Bacteroides thetaiotaomicron proteome in carbohydrate-supplemented CM medium versus LB

This comparison pits anaerobic cultures of the gut bacterium Bacteroides thetaiotaomicron grown in CM medium with added carbohydrates against cultures grown in LB. The species senses available glycans and switches on polysaccharide utilization loci, gene clusters encoding SusC/SusD-type outer-membrane transporters and glycoside hydrolases, when preferred sugars are scarce.

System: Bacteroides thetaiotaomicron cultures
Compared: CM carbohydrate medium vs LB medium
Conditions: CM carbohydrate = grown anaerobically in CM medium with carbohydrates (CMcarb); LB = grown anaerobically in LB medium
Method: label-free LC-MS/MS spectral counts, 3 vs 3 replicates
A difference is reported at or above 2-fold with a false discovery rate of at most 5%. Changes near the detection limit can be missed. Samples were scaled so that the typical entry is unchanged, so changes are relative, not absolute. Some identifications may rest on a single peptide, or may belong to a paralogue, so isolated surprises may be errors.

Of 2735 proteins compared, 45 were higher and 90 lower in “CM carbohydrate” than in “LB”.

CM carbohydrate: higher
BT_4737 (Pyruvate formate-lyase-activating enzyme) | 15x, 3/3 agree, q=0.007
BT_1975 (tRNA nucleotidyltransferase) | 15x, 3/3 agree, q=0.007
BT_1444 (Putative biotin synthesis-related fusion protein) | 13x, 3/3 agree, q=0.008
bioB (Biotin biosynthesis bifunctional protein BioAB) | 11x, 3/3 agree, q=0.007
BT_3883 (2-hydroxyhepta-2,4-diene-1,7-dioate isomerase) | 10x, 3/3 agree, q=0.01
BT_2050 (Putative lipoprotein) | 10x, 3/3 agree, q=0.01
BT_3559 (Endonuclease/exonuclease/phosphatase family) | 9.3x, 3/3 agree, q=0.002
BT_3254 (Dipeptidyl peptidase IV) | 7.6x, 3/3 agree, q=0.004
BT_4738 (Formate acetyltransferase) | 6.9x, 3/3 agree, q=0.001
BT_2030 (Rpn family recombination-promoting nuclease/putative transposase) | 6.7x, 3/3 agree, q=0.03
BT_2123 (Glycerol-3-phosphate dehydrogenase) | 5.7x, 3/3 agree, q=0.03
BT_4218 (Phosphate starvation-inducible protein, PhoH) | 5.4x, 3/3 agree, q=0.02
BT_1934 (Cyclin-like protein) | 5.4x, 3/3 agree, q=0.02
leuB (3-isopropylmalate dehydrogenase) | 5.1x, 3/3 agree, q=0.02
BT_0811 (Putative tRNA/rRNA methyltransferase) | 5.1x, 3/3 agree, q=0.05
BT_1731 (DUF4924 family protein) | 5.1x, 3/3 agree, q=0.05
mnmA1 (tRNA-specific 2-thiouridylase MnmA 1) | 4.8x, 3/3 agree, q=0.007
BT_2663 (Tetratricopeptide repeat family protein) | 4.4x, 3/3 agree, q=0.01
BT_0236 (Dipeptidyl-peptidase) | 4.1x, 3/3 agree, q=0.02
rplE (Large ribosomal subunit protein uL5) | 4x, 3/3 agree, q=0.004
lysA (Diaminopimelate decarboxylase) | 3.8x, 3/3 agree, q=0.02
BT_4553 (NAD-dependent epimerase/dehydratase) | 3.5x, 3/3 agree, q=0.03
trmD (tRNA (guanine-N(1)-)-methyltransferase) | 3.5x, 3/3 agree, q=0.04
susB (Glucan 1,4-alpha-glucosidase SusB) | 3.4x, 3/3 agree, q=0.007
BT_3971 (Glutathione peroxidase) | 3.4x, 3/3 agree, q=0.03
BT_2077 (Acetolactate synthase large subunit) | 3.4x, 3/3 agree, q=0.03
BT_0832 (Putative phosphoserine phosphatase) | 3.1x, 3/3 agree, q=0.05
BT_3392 (Nitroreductase) | 3x, 3/3 agree, q=0.03
BT_2403 (Aspartokinase/homoserine dehydrogenase) | 2.9x, 3/3 agree, q=0.01
cysN (Sulfate adenylyltransferase subunit 1) | 2.9x, 3/3 agree, q=0.03
BT_0421 (Tetratricopeptide repeat (TPR) family protein) | 2.9x, 3/3 agree, q=0.03
BT_3080 (Cysteine synthase) | 2.7x, 3/3 agree, q=0.02
BT_4611 (Putative bacterioferritin co-migratory protein) | 2.6x, 3/3 agree, q=0.04
BT_1579 (DUF4468 domain-containing protein) | 2.4x, 3/3 agree, q=0.02
BT_3864 (Tryptophanyl-tRNA synthetase) | 2.2x, 3/3 agree, q=0.04
rplI (Large ribosomal subunit protein bL9) | 2.2x, 3/3 agree, q=0.04
speA (Biosynthetic arginine decarboxylase) | 2.1x, 3/3 agree, q=0.03

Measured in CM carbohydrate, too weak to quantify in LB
susA (Neopullulanase SusA) | 3/3 replicates
BT_4316 (Putative lipoprotein) | 3/3 replicates
BT_1313 (L-Ala-D/L-Glu epimerase) | 3/3 replicates
BT_3457 (RNA polymerase ECF-type sigma factor) | 3/3 replicates
BT_0962 (Aldo/keto reductase) | 3/3 replicates
BT_2543 (Riboflavin biosynthesis protein) | 3/3 replicates
BT_4096 (Lipolytic enzyme, G-D-S-L family) | 3/3 replicates
rsgA2 (Small ribosomal subunit biogenesis GTPase RsgA 2) | 3/3 replicates

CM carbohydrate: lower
BT_3789 (SusD homolog) | 44x, 3/3 agree, q=0.002
BT_3788 (SusC homolog) | 30x, 3/3 agree, q=0.004
BT_3774 (Alpha-mannosidase) | 20x, 3/3 agree, q=0.03
BT_3780 (Putative glycosidase, PH117-related) | 20x, 3/3 agree, q=0.004
hutU (Urocanate hydratase) | 17x, 3/3 agree, q=0.001
BT_1040 (SusC homolog) | 17x, 3/3 agree, q=0.03
BT_2624 (DUF4361 domain-containing protein) | 16x, 3/3 agree, q=0.03
BT_3959 (SusD homolog) | 16x, 3/3 agree, q=0.009
BT_3340 (Beta-galactosidase) | 14x, 3/3 agree, q=0.005
BT_1456 (Thioredoxin (TRX)) | 14x, 3/3 agree, q=0.03
BT_3983 (SusC homolog) | 13x, 3/3 agree, q=0.009
BT_1697 (Pyruvate carboxylase subunit B) | 12x, 3/3 agree, q=0.007
BT_2693 (Formiminotransferase-cyclodeaminase) | 10x, 3/3 agree, q=0.007
BT_1878 (Putative alpha-1,2-mannosidase) | 10x, 3/3 agree, q=0.03
BT_1450 (Propionyl-CoA carboxylase beta chain) | 9.2x, 3/3 agree, q=0.0009
BT_1449 (Biotin carboxylase) | 8.9x, 3/3 agree, q=0.001
BT_4005 (NigD-like C-terminal domain-containing protein) | 8.3x, 3/3 agree, q=0.03
BT_4050 (Beta-galactosidase) | 8.3x, 3/3 agree, q=0.03
BT_3990 (Putative alpha-1,2-mannosidase) | 7.2x, 3/3 agree, q=0.02
BT_3082 (2,6-beta-D-fructofuranosidase) | 7.2x, 3/3 agree, q=0.01
BT_3964 (Putative secretory protein) | 7x, 3/3 agree, q=0.02
BT_3958 (SusC homolog) | 6.4x, 3/3 agree, q=0.03
BT_1448 (Biotin carboxyl carrier protein) | 6.3x, 3/3 agree, q=0.02
BT_3961 (DUF4302 domain-containing protein) | 6.3x, 3/3 agree, q=0.05
BT_4220 (Flotillin-like protein) | 6.1x, 3/3 agree, q=0.02
BT_2167 (Elongation factor G) | 6x, 3/3 agree, q=0.001
buk (Probable butyrate kinase) | 5.6x, 3/3 agree, q=0.02
BT_4474 (KamA family protein) | 5.5x, 3/3 agree, q=0.03
BT_4360 (Uncharacterized protein) | 5.4x, 3/3 agree, q=0.04
hutI (Imidazolonepropionase) | 5.2x, 3/3 agree, q=0.007
BT_3935 (Aminotransferase) | 5.1x, 3/3 agree, q=0.02
gcvT (Aminomethyltransferase) | 4.9x, 3/3 agree, q=0.01
BT_1838 (Putative alanyl dipeptidyl peptidase) | 4.8x, 3/3 agree, q=0.05
BT_1492 (Tyrosine phenol-lyase) | 4.8x, 3/3 agree, q=0.002
BT_1784 (Uncharacterized protein) | 4.8x, 3/3 agree, q=0.008
BT_1973 (Glutamate dehydrogenase) | 4.8x, 3/3 agree, q=0.001
BT_3233 (Galactose mutarotase-like protein) | 4.6x, 3/3 agree, q=0.02
BT_3962 (Glycoside hydrolase family 92) | 4.3x, 3/3 agree, q=0.05
BT_3781 (Glycoside hydrolase family 125 protein) | 4x, 3/3 agree, q=0.04
fucI (L-fucose isomerase) | 4x, 3/3 agree, q=0.01
BT_3767 (Lactaldehyde reductase) | 3.9x, 3/3 agree, q=0.008
BT_4240 (Aminoglycoside phosphotransferase domain-containing protein) | 3.9x, 3/3 agree, q=0.008
BT_0350 (Xylulose kinase (Xylulokinase)) | 3.6x, 3/3 agree, q=0.04
BT_2493 (ROK family transcriptional repressor, with glucokinase domain) | 3.6x, 3/3 agree, q=0.003
BT_2551 (Phosphate butyryltransferase) | 3.3x, 3/3 agree, q=0.02
ackA (Acetate kinase) | 3.1x, 3/3 agree, q=0.02
BT_1104 (Small heat shock protein) | 3x, 3/3 agree, q=0.004
BT_0418 (Outer membrane porin F) | 2.9x, 3/3 agree, q=0.002
BT_1719 (Sulfopyruvate decarboxylase subunit beta) | 2.9x, 3/3 agree, q=0.02
BT_0565 (Putative heat shock protein) | 2.8x, 3/3 agree, q=0.002
BT_2145 (Ribonucleoside-diphosphate reductase alpha chain) | 2.8x, 3/3 agree, q=0.004
BT_3561 (DUF5689 domain-containing protein) | 2.7x, 3/3 agree, q=0.03
BT_3925 (Nucleoside diphosphate kinase) | 2.7x, 3/3 agree, q=0.02
BT_1681 (Putative carbonic anhydrase) | 2.7x, 3/3 agree, q=0.03
BT_0644 (Pyruvate phosphate dikinase) | 2.5x, 3/3 agree, q=0.005
BT_2830 (DNA-binding protein HU-beta) | 2.4x, 3/3 agree, q=0.01
BT_0216 (Putative rubrerythrin) | 2.4x, 3/3 agree, q=0.03
phnW (2-aminoethylphosphonate--pyruvate transaminase) | 2.4x, 3/3 agree, q=0.03
BT_1334 (PhoH-like protein) | 2.3x, 3/3 agree, q=0.02
BT_2158 (Putative dehydrogenase) | 2.3x, 3/3 agree, q=0.03
BT_2844 (TPR domain protein) | 2.1x, 3/3 agree, q=0.03
BT_3848 (Peptidylprolyl isomerase) | 2x, 3/3 agree, q=0.04
BT_1107 (Ferritin) | 2x, 3/3 agree, q=0.02

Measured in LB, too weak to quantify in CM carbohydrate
BT_2625 (SusD homolog) | 3/3 replicates
BT_0317 (SusC homolog) | 3/3 replicates
BT_0459 (Beta-hexosaminidase) | 3/3 replicates
BT_3791 (Concanavalin A-like lectin/glucanase) | 3/3 replicates
BT_1039 (SusD homolog) | 3/3 replicates
BT_3987 (Endo-beta-N-acetylglucosaminidase F1) | 3/3 replicates
BT_1554 (Alanine dehydrogenase) | 3/3 replicates
BT_3787 (IPT/TIG domain-containing protein) | 3/3 replicates
BT_3792 (Putative alpha-1,6-mannanase) | 3/3 replicates
BT_3855 (SusD homolog) | 3/3 replicates
BT_0679 (Cation efflux system protein czcB) | 3/3 replicates
BT_0458 (Beta-mannosidase) | 3/3 replicates
BT_2690 (Histidine ammonia-lyase) | 3/3 replicates
BT_0319 (SusD/RagB family nutrient-binding outer membrane lipoprotein) | 3/3 replicates
BT_3312 (Glucosylceramidase) | 3/3 replicates
BT_2807 (Glycoside hydrolase, family 35) | 3/3 replicates
BT_0318 (SusD homolog) | 3/3 replicates
BT_2201 (SusD homolog) | 3/3 replicates
BT_3169 (Alpha-xylosidase) | 3/3 replicates
BT_4663 (Two-component system sensor histidine kinase/response) | 3/3 replicates
BT_1842 (Alpha-L-fucosidase) | 3/3 replicates
BT_3859 (GxGYxY sequence motif-containing protein) | 3/3 replicates
BT_1287 (DUF4840 domain-containing protein) | 3/3 replicates
BT_3520 (SusD homolog) | 3/3 replicates
BT_3984 (SusD homolog) | 3/3 replicates
BT_4337 (Beta-hexosaminidase) | 3/3 replicates
BT_3790 (DUF1735 domain-containing protein) | 3/3 replicates

Many SusC and SusD homologs and glycoside hydrolases fall in the carbohydrate medium, including alpha-mannosidases and other products of the BT_3774–BT_3792 cluster. That cluster is associated with yeast alpha-mannan, and LB contains yeast extract. Histidine-degradation enzymes also drop, while pyruvate formate-lyase, its activating enzyme and biotin-synthesis proteins rise.